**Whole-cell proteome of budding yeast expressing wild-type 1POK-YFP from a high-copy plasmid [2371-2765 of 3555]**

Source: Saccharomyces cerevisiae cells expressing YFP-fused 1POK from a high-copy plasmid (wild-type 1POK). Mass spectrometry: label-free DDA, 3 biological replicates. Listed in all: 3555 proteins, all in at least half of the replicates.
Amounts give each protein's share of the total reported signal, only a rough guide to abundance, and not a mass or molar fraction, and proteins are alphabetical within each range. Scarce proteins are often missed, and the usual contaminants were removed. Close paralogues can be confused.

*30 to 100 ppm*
Altered inheritance of mitochondria protein 46, mitochondrial (AIM46); Protein AIM7 (AIM7); Chitobiosyldiphosphodolichol beta-mannosyltransferase (ALG1); Peroxisomal adenine nucleotide transporter 1 (ANT1); D-arabinose 1-dehydrogenase (ARA2); ADP-ribosylation factor 3 (ARF3); Activator of stress genes 1 (ASG1); Arginyl-tRNA--protein transferase 1 (ATE1); Autophagy-related protein 11 (ATG11); ATP synthase subunit g, mitochondrial (ATP20); Nuclear fusion protein BIK1 (BIK1); Adenosylmethionine-8-amino-7-oxononanoate aminotransferase (BIO3); Protein BNI4 (BNI4); F-actin capping regulator BSP1 (BSP1); Bud site selection protein 14 (BUD14); Putative pyridoxal kinase BUD16 (BUD16); Inhibitory regulator protein BUD2/CLA2 (BUD2); EKC/KEOPS complex subunit BUD32 (BUD32).
Ubiquitin ligase-binding protein BUL1 (BUL1); Protein BUR2 (BUR2); Dephospho-CoA kinase CAB5 (CAB5); CCR4-associated factor 4 (CAF4); Serine/threonine-protein kinase CAK1 (CAK1); Thymidylate kinase (CDC8); Serine/threonine-protein kinase CLA4 (CLA4); Cytochrome c oxidase assembly factor 1 (COA1); Conserved oligomeric Golgi complex subunit 2 (COG2); Conserved oligomeric Golgi complex subunit 5 (COG5); MIOREX complex component 2 (COQ11); Cytochrome c oxidase subunit 4, mitochondrial (COX4); ATF/CREB activator 2 (CST6); Cytokinesis protein 3 (CYK3); Cytochrome c1, heme protein, mitochondrial (CYT1); Putative uridine kinase DAS2 (DAS2); Cell cycle protein kinase DBF2 (DBF2); ATP-dependent RNA helicase DBP7 (DBP7).
Deoxycytidylate deaminase (DCD1); Transcriptional regulatory protein DEP1 (DEP1); Probable ATP-dependent RNA helicase DHR2 (DHR2); Serine--tRNA ligase, mitochondrial (DIA4); Mitochondrial dicarboxylate transporter (DIC1); Phospholipid-transporting ATPase DNF2 (DNF2); 2-(3-amino-3-carboxypropyl)histidine synthase subunit 1 (DPH1); DNA damage response protein kinase DUN1 (DUN1); DASH complex subunit DUO1 (DUO1); Heat shock protein SSC3, mitochondrial (ECM10); UPF0045 protein ECM15 (ECM15); Glutathione hydrolase proenzyme (ECM38); Protein EGO2 (EGO2); C-4 methylsterol oxidase ERG25 (ERG25); Ergosterol biosynthesis protein 29 (ERG29); Delta(7)-sterol 5(6)-desaturase ERG3 (ERG3); Mitochondrial FAD-linked sulfhydryl oxidase ERV1 (ERV1); Pre-rRNA-processing protein ESF2 (ESF2).
ER export of PMA1 protein 1 (EXP1); rRNA-processing protein FCF1 (FCF1); Fork head protein homolog 1 (FKH1); Fork head protein homolog 2 (FKH2); Polyamine oxidase FMS1 (FMS1); Calcium-binding protein NCS-1 (FRQ1); Plasma membrane iron permease (FTR1); rRNA-processing protein FYV7 (FYV7); Mitofusin FZO1 (FZO1); Phosphatidylglycerophosphatase GEP4, mitochondrial (GEP4); Protein GIR2 (GIR2); Phosphoglycerate mutase 3 (GPM3); Glycine--tRNA ligase 2 (GRS2); GTP-binding protein GTR2 (GTR2); Putative nitroreductase HBN1 (HBN1); Histone deacetylase HDA1 (HDA1); HDA1 complex subunit 3 (HDA3); Inner nuclear membrane protein HEH2 (HEH2).
HMG2-induced ER-remodeling protein 1 (HER1); Glutamyl-tRNA(Gln) amidotransferase subunit A, mitochondrial (HER2); Histone deacetylase HOS3 (HOS3); Histone promoter control protein 2 (HPC2); Protein arginine N-methyltransferase HSL7 (HSL7); High temperature lethal protein 1 (HTL1); Ino eighty subunit 5 (IES5); Elongator complex protein 5 (IKI1); Large ribosomal subunit protein mL49 (IMG2); Phosphatidylinositol 4,5-bisphosphate 5-phosphatase INP54 (INP54); Increased recombination centers protein 21 (IRC21); Serine/threonine-protein kinase KIN2 (KIN2); Serine/threonine-protein kinase KIN28 (KIN28); Serine/threonine-protein kinase KIN3 (KIN3); Membrane-anchored lipid-binding protein LAM6 (LAM6); Protein LDB19 (LDB19); Chromatin structure-remodeling complex protein RSC14 (LDB7); LSM1-LSM7 complex subunit LSM1 (LSM1).
Mitotic spindle checkpoint component MAD2 (MAD2); Repressor of RNA polymerase III transcription MAF1 (MAF1); GPI ethanolamine phosphate transferase 1 (MCD4); Mediator of RNA polymerase II transcription subunit 8 (MED8); Sulfate adenylyltransferase (MET3); MICOS complex subunit MIC27 (MIC27); Mitochondrial intermembrane space cysteine motif-containing protein MIX17 (MIX17); Mitochondrial intermembrane space cysteine motif-containing protein MIX23 (MIX23); CBK1 kinase activator protein MOB2 (MOB2); tRNA dimethylallyltransferase (MOD5); Protein MPE1 (MPE1); Small ribosomal subunit protein bS21m (MRP21); Large ribosomal subunit protein uL16m (MRPL16); Large ribosomal subunit protein uL13m (MRPL23); Large ribosomal subunit protein bL28m (MRPL24); Large ribosomal subunit protein mL59 (MRPL25); Large ribosomal subunit protein mL60 (MRPL31); Large ribosomal subunit protein uL14m (MRPL38).
Large ribosomal subunit protein bL21m (MRPL49); Large ribosomal subunit protein mL43 (MRPL51); Large ribosomal subunit protein uL6m (MRPL6); Small ribosomal subunit protein uS11m (MRPS18); DNA mismatch repair protein MSH3 (MSH3); Zinc finger protein MSN4 (MSN4); Protein MSO1 (MSO1); Arginine--tRNA ligase, mitochondrial (MSR1); Exosome complex component MTR3 (MTR3); Kinetochore-associated protein MTW1 (MTW1); Protein MUK1 (MUK1); Peptide methionine sulfoxide reductase 2 (MXR2); Cytosolic Fe-S cluster assembly factor NAR1 (NAR1); NAP1-binding protein 2 (NBP2); Cytosolic Fe-S cluster assembly factor NBP35 (NBP35); Non-classical export protein 2 (NCE102); Non-histone protein 10 (NHP10); Non-histone chromosomal protein 6B (NHP6B).
Ribosome biogenesis protein 15 (NOP15); Protein OCA4 (OCA4); Origin recognition complex subunit 1 (ORC1); Poly(A) RNA polymerase protein 2 (PAP2); 3',5'-cyclic-nucleotide phosphodiesterase 2 (PDE2); ABC transporter ATP-binding protein/permease PDR18 (PDR18); Mitochondrial protein PET191 (PET191); Peroxisomal membrane protein PEX30 (PEX30); Acid phosphatase PHO11 (PHO11); Phosphate system positive regulatory protein PHO4 (PHO4); Low-affinity phosphate transporter PHO90 (PHO90); ATP-dependent DNA helicase PIF1 (PIF1); Peptide-N(4)-(N-acetyl-beta-glucosaminyl)asparagine amidase (PNG1); DNA polymerase delta small subunit (POL31); Leucine carboxyl methyltransferase 1 (PPM1); Pre-mRNA-splicing ATP-dependent RNA helicase PRP28 (PRP28); U4/U6 small nuclear ribonucleoprotein PRP4 (PRP4); Pre-mRNA-processing protein PRP40 (PRP40).
Protein phosphatase 2C homolog 1 (PTC1); Tyrosine-protein phosphatase 1 (PTP1); 2-hydroxyacyl-CoA lyase (PXP1); Protein PXR1 (PXR1); Cytochrome b-c1 complex subunit 10, mitochondrial (QCR10); DNA repair protein RAD2 (RAD2); Trans-acting factor D (RAF1); Protein farnesyltransferase subunit beta (RAM1); Regulator of V-ATPase in vacuolar membrane protein 1 (RAV1); Respiratory supercomplex factor 1, mitochondrial (RCF1); Regulator of the glycerol channel 1 (RGC1); Ribosomal lysine N-methyltransferase 2 (RKM2); Ribosome biogenesis protein RLP24 (RLP24); DNA-directed RNA polymerase III subunit RPC10 (RPC11); DNA-directed RNA polymerase III subunit RPC7 (RPC31); RQC trigger complex subunit RQT4 (RQT4); Serine/threonine-protein phosphatase 2A activator 2 (RRD2); Chromatin structure-remodeling complex protein RSC30 (RSC30).
Pre-mRNA-splicing factor RSE1 (RSE1); Small ribosomal subunit protein bS18m (RSM18); Small ribosomal subunit protein mS23 (RSM25); Small ribosomal subunit protein mS42 (RSM26); Protein SCO1, mitochondrial (SCO1); Probable family 17 glucosidase SCW10 (SCW10); Succinate dehydrogenase assembly factor 2, mitochondrial (SDH5); Succinate dehydrogenase assembly factor 4, mitochondrial (SDH8); Guanine nucleotide-exchange factor SEC12 (SEC12); Putative guanine nucleotide-exchange factor SED4 (SED4); SET domain-containing protein 3 (SET3); Chromatin structure-remodeling complex subunit SFH1 (SFH1); SWI5-dependent HO expression protein 4 (SHE4); Inositol diphosphatase SIW14 (SIW14); Serine/threonine-protein kinase SKY1 (SKY1); Protein SLF1 (SLF1); Structural maintenance of chromosomes protein 2 (SMC2); Iron transporter SMF3 (SMF3).
Synaptobrevin homolog 1 (SNC1); Transcription regulatory protein SNF6 (SNF6); Leucine-rich repeat-containing protein SOG2 (SOG2); Protein SOK1 (SOK1); DASH complex subunit SPC34 (SPC34); Spindle pole body component SPC42 (SPC42); Gamma tubulin complex adapter SPC72 (SPC72); Pre-mRNA-splicing factor SPP382 (SPP382); SAGA complex subunit SPT3 (SPT3); Transcription elongation factor SPT4 (SPT4); Protein SQS1 (SQS1); Mediator of RNA polymerase II transcription subunit 18 (SRB5); ERAD-associated E3 ubiquitin-protein ligase DOA10 (SSM4); Protein STE12 (STE12); F(1)-ATPase inhibitor STF1, mitochondrial (STF1); Suppressor protein STP22 of temperature-sensitive alpha-factor receptor and arginine permease (STP22); Cystathionine gamma-synthase (STR2); Dolichyl-diphosphooligosaccharide--protein glycosyltransferase subunit STT3 (STT3).
SAGA complex subunit SUS1 (SUS1); Protein SVP26 (SVP26); Dolichyl-diphosphooligosaccharide--protein glycosyltransferase subunit SWP1 (SWP1); Transcription initiation factor TFIID subunit 11 (TAF11); Transcription initiation factor TFIID subunit 7 (TAF7); Transcription factor tau 55 kDa subunit (TFC7); Sterol esterase TGL1 (TGL1); Triacylglycerol lipase 3 (TGL3); Triacylglycerol lipase 4 (TGL4); Hydroxymethylpyrimidine/phosphomethylpyrimidine kinase THI20 (THI20); Thiamine biosynthetic bifunctional enzyme (THI6); Mitochondrial import inner membrane translocase subunit TIM17 (TIM17); Mitochondrial import inner membrane translocase subunit TIM21 (TIM21); Mitochondrial import inner membrane translocase subunit TIM9 (TIM9); Type 2A phosphatase activator TIP41 (TIP41); Transcriptional regulatory protein TOD6 (TOD6); Mitochondrial import receptor subunit TOM5 (TOM5); cAMP-dependent protein kinase type 1 (TPK1).
Uncharacterized protein TRE1 (TRE1); tRNA (guanine(10)-N(2))-methyltransferase (TRM11); tRNA (cytidine(32)/guanosine(34)-2'-O)-methyltransferase (TRM7); tRNA (carboxymethyluridine(34)-5-O)-methyltransferase (TRM9); N-(5'-phosphoribosyl)anthranilate isomerase (TRP1); Trafficking protein particle complex subunit 23 (TRS23); Trafficking protein particle complex subunit 33 (TRS33); Trafficking protein particle complex III-specific subunit 85 (TRS85); Very-long-chain enoyl-CoA reductase (TSC13); Pre-rRNA-processing protein TSR2 (TSR2); Ubiquitin-conjugating enzyme E2 6 (UBC6); Syntaxin UFE1 (UFE1); V-type proton ATPase subunit e (VMA9); tRNA endonuclease VMS1 (VMS1); Vacuolar ATPase assembly integral membrane protein VPH2 (VPH2); Serine/threonine-protein kinase VPS15 (VPS15); Vacuolar protein-sorting-associated protein 25 (VPS25); Vacuolar protein sorting-associated protein 28 (VPS28).
Vacuolar protein sorting-associated protein 3 (VPS3); Vacuolar protein sorting-associated protein 41 (VPS41); Vacuolar protein sorting-associated protein 54 (VPS54); Vacuolar basic amino acid transporter VSB1 (VSB1); RNA-binding protein VTS1 (VTS1); YAP1-binding protein 2 (YBP2); Uncharacterized protein YCR043C (YCR043C); Uncharacterized protein YCR102C (YCR102C); Uncharacterized protein YDR239C (YDR239C); Probable gluconokinase (YDR248C); Uncharacterized protein YDR391C (YDR391C); Uncharacterized membrane protein YGL140C (YGL140C); Uncharacterized protein YJL049W (YJL049W); Free methionine-R-sulfoxide reductase (YKL069W); Putative alanyl-tRNA editing protein alaX (YNL040W); Protein YOP1 (YOP1); Uncharacterized protein YOR020W-A (YOR020W-A); dTTP/UTP pyrophosphatase (YOR111W).
Uncharacterized protein YOR289W (YOR289W); Uncharacterized protein YOR296W (YOR296W); Serine/threonine-protein kinase YPK3 (YPK3); UPF0744 protein YSC83 (YSC83).

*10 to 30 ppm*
ADP,ATP carrier protein 3 (AAC3); Assembly-complementing factor 4 (ACF4); Alcohol dehydrogenase 5 (ADH5); Ornithine carbamoyltransferase (ARG3); ADP-ribosylation factor-like protein 3 (ARL3); Autophagy-related protein 19 (ATG19); Autophagy-related protein 21 (ATG21); Autophagy-related protein 33 (ATG33); Iron-sulfur clusters transporter ATM1, mitochondrial (ATM1); Bile pigment transporter 1 (BPT1); Condensin complex subunit 2 (BRN1); Geranylgeranyl pyrophosphate synthase BTS1 (BTS1); Pre-mRNA-splicing factor CWC26 (BUD13); Ubiquitin ligase-binding protein BUL2 (BUL2); Serine/threonine-protein kinase CBK1 (CBK1); Assembly factor CBP4 (CBP4).
Anaphase-promoting complex subunit CDC16 (CDC16); Chitin synthase 1 (CHS1); Heme A synthase COX15 (COX15); Peptidyl-prolyl cis-trans isomerase CYP8 (CPR8); CDC5 pindle pole body anchor protein 1 (CSA1); Chromosome transmission fidelity protein 8 (CTF8); CUE domain-containing protein CUE4 (CUE4); Pre-mRNA-splicing factor CWC25 (CWC25); Protein CWH43 (CWH43); DASH complex subunit DAM1 (DAM1); Phosphatase DCR2 (DCR2); Mannan endo-1,6-alpha-mannosidase DCW1 (DCW1); DER1-like family member protein 1 (DFM1); Ergosteryl-beta-glucosidase (EGH1); FAD-linked sulfhydryl oxidase ERV2 (ERV2); Pre-rRNA-processing protein FHL1 (FHL1).
Protein FYV6 (FYV6); Histone acetyltransferase GCN5 (GCN5); Anion/proton exchange transporter GEF1 (GEF1); Protein GIS4 (GIS4); GPI-anchor transamidase (GPI8); Glutathione transferase 3 (GTT3); Elongation factor 3B (HEF3); Protein HIR2 (HIR2); Cell wall mannoprotein HSP150 (HSP150); NAD-dependent protein deacetylase HST2 (HST2); Ino eighty subunit 4 (IES4); Cell wall synthesis protein KRE9 (KRE9); Protein LSO2 (LSO2); Target of rapamycin complex subunit LST8 (LST8); Protein LTO1 (LTO1); Protein LUC7 (LUC7).
Protein MAK11 (MAK11); Sister chromatid cohesion protein 1 (MCD1); ATP-dependent permease MDL2, mitochondrial (MDL2); Ribosome-releasing factor 2, mitochondrial (MEF2); Mitochondrial F-box protein MFB1 (MFB1); Large ribosomal subunit protein mL67 (MHR1); MICOS complex subunit MIC10 (MIC10); MAP kinase kinase MKK1/SSP32 (MKK1); Monopolar spindle protein 2 (MPS2); rRNA methyltransferase 1, mitochondrial (MRM1); Large ribosomal subunit protein uL30m (MRPL33); Histone-binding protein MSI1 (MSI1); Splicing factor MUD2 (MUD2); Stress response protein NST1 (NST1); Mitochondrial 2-oxodicarboxylate carrier 1 (ODC1); Dolichyl-diphosphooligosaccharide--protein glycosyltransferase subunit OST6 (OST6).
Protease A inhibitor 3 (PAI3); PAB1-binding protein 2 (PBP2); Protein PCF11 (PCF11); Choline-phosphate cytidylyltransferase (PCT1); Pyruvate decarboxylase isozyme 3 (PDC6); NuA3 HAT complex component PDP3 (PDP3); Syntaxin PEP12 (PEP12); CDP-diacylglycerol--inositol 3-phosphatidyltransferase (PIS1); ADP-ribose 1''-phosphate phosphatase (POA1); Proteasome chaperone 4 (POC4); Ribonuclease P/MRP protein subunit POP5 (POP5); Serine/threonine-protein phosphatase PP-Z1 (PPZ1); Probable phosphatase PSR2 (PSR2); Paxillin-like protein 1 (PXL1); Mediator of RNA polymerase II transcription subunit 14 (RGR1); Bifunctional protein RIB2 (RIB2).
Ribosomal lysine N-methyltransferase 3 (RKM3); mRNA 3'-end-processing protein RNA15 (RNA15); Mediator of RNA polymerase II transcription subunit 19 (ROX3); Non-SCF-type F-box protein ROY1 (ROY1); Chromatin structure-remodeling complex subunit RSC1 (RSC1); Small ribosomal subunit protein uS10m (RSM10); RNA polymerase II subunit B1 CTD phosphatase RTR1 (RTR1); NEDD8-like protein RUB1 (RUB1); Sorting assembly machinery 35 kDa subunit (SAM35); Protein SAN1 (SAN1); Succinate dehydrogenase assembly factor 3, mitochondrial (SDH7); Histone-lysine N-methyltransferase SET5 (SET5); Superkiller protein 7 (SKI7); DNA replication complex GINS protein SLD5 (SLD5); Protein SLM4 (SLM4); Structural maintenance of chromosomes protein 6 (SMC6).
Biogenesis of lysosome-related organelles complex 1 subunit SNN1 (SNN1); Protein SOK2 (SOK2); Kinetochore protein SPC25 (SPC25); Spindle pole body component SPC97 (SPC97); General transcription and DNA repair factor IIH helicase/translocase subunit XPB/SSL2 (SSL2); Serine/threonine-protein kinase STE11 (STE11); Guanine nucleotide-binding protein subunit gamma (STE18); Pheromone a factor receptor (STE3); ATPase-stabilizing factor 15 kDa protein (STF2); Sphingolipid C4-hydroxylase SUR2 (SUR2); Protein SUR7 (SUR7); SWR1-complex protein 4 (SWC4); Pre-mRNA-splicing factor SYF2 (SYF2); Protein SYG1 (SYG1); Transcription initiation factor TFIID subunit 3 (TAF3); Peroxisomal acyl-coenzyme A thioester hydrolase 1 (TES1).
General transcription and DNA repair factor IIH subunit TFB6 (TFB6); t-SNARE affecting a late Golgi compartment protein 1 (TLG1); tRNA:m(4)X modification enzyme TRM13 (TRM13); Serine palmitoyltransferase-regulating protein TSC3 (TSC3); U1 SNP1-associating protein 1 (USA1); Protein transport protein USE1 (USE1); Probable secreted beta-glucosidase UTH1 (UTH1); U3 small nucleolar RNA-associated protein 18 (UTP18); Syntaxin VAM3 (VAM3); Vacuolar morphogenesis protein 7 (VAM7); Vacuolar import and degradation protein 22 (VID22); Vacuolar protein sorting-associated protein 30 (VPS30); Vacuolar protein-sorting-associated protein 36 (VPS36); Protein AF-9 homolog (YAF9); UPF0743 protein YCR087C-A (YCR087C-A); Uncharacterized protein YDR514C (YDR514C).
Frataxin homolog, mitochondrial (YFH1); Uncharacterized protein YGR127W (YGR127W); Uncharacterized protein YKL063C (YKL063C); Putative glutamine amidotransferase YLR126C (YLR126C); Uncharacterized protein YLR363W-A (YLR363W-A); Type 1 phosphatases regulator YPI1 (YPI1); Uncharacterized protein YPR063C (YPR063C); Dilute domain-containing protein YPR089W (YPR089W); Pyridoxamine 5'-phosphate oxidase homolog (YPR172W); Ubiquitin carboxyl-terminal hydrolase YUH1 (YUH1); Vacuolar zinc transporter ZRC1 (ZRC1).